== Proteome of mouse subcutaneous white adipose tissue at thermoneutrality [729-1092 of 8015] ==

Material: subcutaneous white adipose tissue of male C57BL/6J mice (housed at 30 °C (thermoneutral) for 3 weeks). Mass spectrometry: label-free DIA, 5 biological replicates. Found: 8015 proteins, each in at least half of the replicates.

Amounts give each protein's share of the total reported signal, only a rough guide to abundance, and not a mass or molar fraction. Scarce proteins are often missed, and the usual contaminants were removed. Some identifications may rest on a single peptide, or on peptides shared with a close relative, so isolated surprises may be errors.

Rank,Symbol,Amount (%),Found in
729,Pgrmc2,0.017,5/5
730,Ppp1ca/Ppp1cb/Ppp1cc,0.017,5/5
731,Rpl28,0.017,5/5
732,Lman2,0.017,5/5
733,Ahctf1,0.017,5/5
734,Psma6,0.017,5/5
735,Rps26,0.017,5/5
736,Ighg/Ighg2a,0.017,5/5
737,Mup17/Mup1/Mup2,0.017,5/5
738,Dctn2,0.017,5/5
739,Mccc2,0.017,5/5
740,Ndufa10,0.017,5/5
741,Snx3,0.017,5/5
742,Rps5,0.017,5/5
743,Tnnt3,0.017,5/5
744,Kat8,0.017,5/5
745,Kit/Pdgfrb/Pdgfra/…,0.017,5/5
746,Hnrnpm,0.016,5/5
747,Pdlim5,0.016,5/5
748,Immt,0.016,5/5
749,Afm,0.016,5/5
750,Myh11/Myh3/Myh8/…,0.016,5/5
751,Ech1,0.016,5/5
752,Scd1,0.016,5/5
753,Trap1,0.016,5/5
754,Abcf1,0.016,5/5
755,Fahd1,0.016,5/5
756,Il1rap,0.016,5/5
757,Ca5b,0.016,5/5
758,Rpl14,0.016,5/5
759,Atp5mg,0.016,5/5
760,Rsu1,0.016,5/5
761,Ugp2,0.016,5/5
762,Cyc1,0.016,5/5
763,Gpx4,0.016,5/5
764,Rps14,0.016,5/5
765,Tardbp,0.016,5/5
766,Srsf2,0.016,5/5
767,Psmb2,0.016,5/5
768,Ddah2,0.016,5/5
769,Prkcsh,0.016,5/5
770,Ndufb11,0.016,5/5
771,M6pr,0.016,5/5
772,Clec10a,0.016,5/5
773,Entpd2,0.016,5/5
774,Ndufb10,0.016,5/5
775,Fbll1,0.016,5/5
776,Rac2,0.016,5/5
777,Ahcy,0.016,5/5
778,Tmsb4x/Tmsb10,0.016,5/5
779,Bcap31,0.016,5/5
780,Hprt1,0.016,5/5
781,Snx5,0.016,5/5
782,Kpnb1,0.016,5/5
783,Pnpla2,0.015,5/5
784,Cnpy2,0.015,5/5
785,Gpt,0.015,5/5
786,Ppp2cb/Ppp2ca,0.015,5/5
787,Hnrnpa0,0.015,5/5
788,Abracl,0.015,5/5
789,Psma5,0.015,5/5
790,Adk,0.015,5/5
791,Clic4,0.015,5/5
792,Bpgm,0.015,5/5
793,Abcd2,0.015,5/5
794,Blmh,0.015,5/5
795,Acss2,0.015,5/5
796,Lamp2,0.015,5/5
797,Septin7/Septin10,0.015,5/5
798,Mtatp8,0.015,5/5
799,Rpl13,0.015,5/5
800,Set,0.015,5/5
801,Folr2,0.015,5/5
802,Impa1,0.015,5/5
803,Cct3,0.015,5/5
804,Fhl1,0.015,5/5
805,Nampt,0.015,5/5
806,Ppp3r1,0.015,5/5
807,Sptb/Sptbn1,0.015,5/5
808,Txndc17,0.015,5/5
809,Lamp1,0.015,5/5
810,Ctnna1,0.015,5/5
811,Ap2b1,0.015,5/5
812,Ndufa8,0.015,5/5
813,Aldh3b2,0.015,5/5
814,Ndufv1,0.015,5/5
815,Des,0.015,5/5
816,Iqgap1,0.015,5/5
817,Rpl30,0.015,5/5
818,Dennd4b,0.015,5/5
819,Nutf2,0.015,5/5
820,Nefm,0.015,5/5
821,Kctd12,0.015,5/5
822,Slc35e3,0.015,5/5
823,Ap2a1/Ap2a2,0.015,5/5
824,Ly6c1,0.015,5/5
825,Rab10,0.015,5/5
826,Rpl32,0.015,5/5
827,Rpl5,0.015,5/5
828,Syncrip,0.015,5/5
829,Bin1,0.015,5/5
830,Ndufc2,0.015,5/5
831,Pygl,0.014,5/5
832,Orm2/Orm1,0.014,5/5
833,Cct5,0.014,5/5
834,Pck1,0.014,5/5
835,Coro1b,0.014,5/5
836,Cfl2,0.014,5/5
837,Fmo1,0.014,5/5
838,Rps15a,0.014,5/5
839,Hnrnpl,0.014,5/5
840,Anxa7,0.014,5/5
841,Elob,0.014,5/5
842,Gnas,0.014,5/5
843,C1qbp,0.014,5/5
844,Aldh4a1,0.014,5/5
845,Hsd17b12,0.014,5/5
846,Cct6a,0.014,5/5
847,Ap1b1/Ap2b1,0.014,5/5
848,Acot1/Acot6/Acot5/…,0.014,5/5
849,Chp1,0.014,5/5
850,Ctsz,0.014,5/5
851,Serpinb1a,0.014,5/5
852,H2-Ab1,0.014,5/5
853,Ndufs8,0.014,5/5
854,Nedd8,0.014,5/5
855,Tapbp,0.014,5/5
856,Ddx39b,0.014,5/5
857,Slc25a11,0.014,5/5
858,Ndufb3,0.014,5/5
859,Isoc1,0.014,5/5
860,Aimp1,0.014,5/5
861,Rpn2,0.014,5/5
862,Usp5,0.014,5/5
863,Rps16,0.014,5/5
864,Nedd4l,0.014,5/5
865,Myl9,0.014,5/5
866,Exoc4,0.014,5/5
867,Rpl18,0.014,5/5
868,Cct2,0.014,5/5
869,Suclg2,0.014,5/5
870,G3bp2/G3bp1,0.014,5/5
871,Sbspon,0.014,5/5
872,Acadsb,0.014,5/5
873,Pon1,0.014,5/5
874,Cct4,0.014,5/5
875,Fcgrt,0.014,5/5
876,Rps23,0.014,5/5
877,Serpina3n,0.014,5/5
878,Itih4,0.014,5/5
879,Crip2,0.014,5/5
880,Cyb5b,0.014,5/5
881,Phpt1,0.014,5/5
882,Chchd3,0.014,5/5
883,Actn1/Actn2,0.014,5/5
884,Cttn,0.013,5/5
885,Cox7b,0.013,5/5
886,Rab5b,0.013,5/5
887,Tekt2,0.013,3/5
888,Tmpo,0.013,5/5
889,Ptbp1,0.013,5/5
890,Psmc1,0.013,5/5
891,Gmfb/Gmfg,0.013,5/5
892,Hspa12a/Hspa12b,0.013,5/5
893,Atp5f1e,0.013,5/5
894,Tppp3,0.013,5/5
895,Adhfe1,0.013,5/5
896,Cox7a2,0.013,5/5
897,Cd34,0.013,5/5
898,Eif4h,0.013,5/5
899,Hspa4,0.013,5/5
900,Cd81,0.013,5/5
901,Mpp1,0.013,5/5
902,H2ac21,0.013,5/5
903,Pdlim1,0.013,5/5
904,Copb1,0.013,5/5
905,Crlf3,0.013,5/5
906,P01723,0.013,5/5
907,Thbd,0.013,5/5
908,Dad1,0.013,5/5
909,Rpl18a,0.013,5/5
910,Rpl23,0.013,5/5
911,Stx7,0.013,5/5
912,Erp29,0.013,5/5
913,Eif3h,0.013,5/5
914,Gstt2,0.013,5/5
915,Actr1a/Actr1b,0.013,5/5
916,Uchl1,0.013,5/5
917,Ass1,0.013,5/5
918,Napa,0.013,5/5
919,Lsp1,0.013,5/5
920,Atic,0.013,5/5
921,Lta4h,0.013,5/5
922,Sub1,0.013,5/5
923,Mvp,0.013,5/5
924,Rnpep,0.013,5/5
925,Ndufb7,0.013,5/5
926,Prps2/Prps1,0.013,5/5
927,Psmb7,0.013,5/5
928,Vtn,0.013,5/5
929,Rpl34,0.013,5/5
930,Ndufs6,0.013,5/5
931,Pcyox1,0.013,5/5
932,Asah1,0.013,5/5
933,Trappc3,0.013,5/5
934,Dnm1/Dnm2,0.013,5/5
935,Uqcrh,0.013,5/5
936,Tmed5,0.013,5/5
937,Itga7,0.013,5/5
938,Metap2,0.012,5/5
939,Fkbp1a,0.012,5/5
940,Samm50,0.012,5/5
941,Rpl10,0.012,5/5
942,Glod4,0.012,5/5
943,Srsf7,0.012,5/5
944,Ube2i,0.012,5/5
945,Atp5if1,0.012,5/5
946,Nap1l1,0.012,5/5
947,Azgp1,0.012,5/5
948,Eci3/Eci2,0.012,5/5
949,Tmed10,0.012,5/5
950,Crat,0.012,5/5
951,Rad23a/Rad23b,0.012,5/5
952,Pitpna/Pitpnb,0.012,5/5
953,Hk2,0.012,5/5
954,Ostf1,0.012,5/5
955,Mtco1,0.012,5/5
956,Rab18,0.012,5/5
957,Ca4,0.012,5/5
958,Ptprb/Ptbp1/Ptbp3,0.012,5/5
959,Nipsnap2,0.012,5/5
960,Dync1h1,0.012,5/5
961,Atp5mk,0.012,5/5
962,Rab2a,0.012,5/5
963,Etfdh,0.012,5/5
964,Pdlim7,0.012,5/5
965,Hcls1,0.012,5/5
966,Rpl27,0.012,5/5
967,Lrrc59,0.012,5/5
968,Copb2,0.012,5/5
969,Rpl3,0.012,5/5
970,Ctss,0.012,5/5
971,Aldh7a1,0.012,5/5
972,Pa2g4,0.012,5/5
973,Ranbp1,0.012,5/5
974,Cd163,0.012,5/5
975,Limch1,0.012,5/5
976,Egfr,0.012,5/5
977,Lap3,0.012,5/5
978,Snu13,0.012,5/5
979,Mocs3,0.012,5/5
980,Sord,0.012,5/5
981,Myl3,0.012,5/5
982,Cfi,0.012,5/5
983,Bphl,0.012,5/5
984,Ambp,0.012,5/5
985,Rps7,0.012,5/5
986,Sorbs1,0.012,5/5
987,Ctsc,0.012,5/5
988,Gbe1,0.012,5/5
989,Cmtm4,0.012,5/5
990,Aco1,0.012,5/5
991,Acsf2,0.012,5/5
992,Hp,0.012,5/5
993,Dhrs7b,0.012,5/5
994,Nras/Kras/Hras,0.012,5/5
995,Mtch2,0.012,5/5
996,Mecr,0.012,5/5
997,Dynlrb1,0.012,5/5
998,Ap2s1,0.012,5/5
999,Stx12,0.012,5/5
1000,Npepps,0.012,5/5
1001,Ide,0.011,5/5
1002,Atp2a3/Atp2a1,0.011,5/5
1003,Nptn,0.011,5/5
1004,Dnm3,0.011,5/5
1005,Ephx1,0.011,5/5
1006,Skp1,0.011,5/5
1007,Psmc6,0.011,5/5
1008,Xirp2,0.011,5/5
1009,Pura,0.011,5/5
1010,Slc25a20,0.011,5/5
1011,Nudt5,0.011,5/5
1012,Pdap1,0.011,5/5
1013,Pcbp2,0.011,5/5
1014,Rplp1,0.011,5/5
1015,Cisd1,0.011,5/5
1016,Ppp1r13b,0.011,5/5
1017,Pafah1b1,0.011,5/5
1018,Tbca,0.011,5/5
1019,C4b,0.011,5/5
1020,Stom,0.011,5/5
1021,Cyp2f2,0.011,5/5
1022,Otub1,0.011,5/5
1023,Rcn2,0.011,5/5
1024,Gna11,0.011,5/5
1025,Tns1,0.011,5/5
1026,Txndc5,0.011,5/5
1027,Vamp3/Vamp2,0.011,5/5
1028,Tubb6,0.011,5/5
1029,Eif1/Eif1b,0.011,5/5
1030,Tcp1,0.011,5/5
1031,Mmut,0.011,5/5
1032,Pfkm,0.011,5/5
1033,Sar1b,0.011,5/5
1034,Ppl,0.011,5/5
1035,Vapa,0.011,5/5
1036,Cd47,0.011,5/5
1037,Ufm1,0.011,5/5
1038,Erp44,0.011,5/5
1039,Zyx,0.011,5/5
1040,Pin1,0.011,5/5
1041,Ugdh,0.011,5/5
1042,H6pd,0.011,5/5
1043,Cr1l,0.011,5/5
1044,Slc3a2,0.011,5/5
1045,Scd2/Scd1,0.011,5/5
1046,Fabp3,0.011,5/5
1047,Vps29,0.011,5/5
1048,Kat6b,0.011,5/5
1049,Ptges,0.011,5/5
1050,Col4a1,0.011,5/5
1051,Rpl38,0.011,5/5
1052,Acp1,0.011,5/5
1053,Serping1,0.011,5/5
1054,Aldh1a1,0.011,5/5
1055,Rcn3,0.011,5/5
1056,Lyz2/Lyz1,0.011,5/5
1057,Rps17,0.011,5/5
1058,Ampd3/Ampd1,0.011,5/5
1059,Parva,0.011,5/5
1060,Derl1,0.011,5/5
1061,Sdhc,0.011,5/5
1062,Gnaq,0.011,5/5
1063,Rpl8,0.011,5/5
1064,Psma2,0.011,5/5
1065,Sh3glb2,0.011,5/5
1066,Tpp1,0.011,5/5
1067,Atp1b1,0.011,5/5
1068,Lpp,0.011,5/5
1069,Cd68,0.011,5/5
1070,Rhog,0.011,5/5
1071,Copa,0.011,5/5
1072,Macrod1,0.011,5/5
1073,Nit1,0.011,5/5
1074,Cand1,0.011,5/5
1075,Trim28,0.011,5/5
1076,Rpl21,0.011,5/5
1077,Atp6v1a,0.011,5/5
1078,Septin11/Septin8,0.011,5/5
1079,Gimap4,0.011,5/5
1080,Acp5,0.011,5/5
1081,Hnrnpdl,0.011,5/5
1082,Dhrs7,0.011,5/5
1083,Rbbp4/Rbbp7,0.011,5/5
1084,Snrpg,0.011,5/5
1085,Psmb8,0.011,5/5
1086,Rab1b,0.011,5/5
1087,Col18a1,0.01,5/5
1088,Rpl35,0.01,5/5
1089,Anpep,0.01,5/5
1090,Txnl1,0.01,5/5
1091,Apod,0.01,5/5
1092,Naca,0.01,5/5